**Toxoplasma gondii TGGT1_268790, Uncharacterized protein**

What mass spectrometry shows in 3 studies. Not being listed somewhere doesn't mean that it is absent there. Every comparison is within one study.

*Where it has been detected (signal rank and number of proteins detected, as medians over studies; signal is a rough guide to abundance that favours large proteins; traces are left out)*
tachyzoites; #2200 of 4800 (2 studies, 2100 to 2300)
cultured cells; #1800 of 2600 (1 study)

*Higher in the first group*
Toxoplasma gondii GT1 tachyzoites purified from infected human foreskin fibroblast cultures | iron depletion (deferoxamine) vs control | 2.7-fold (n=3)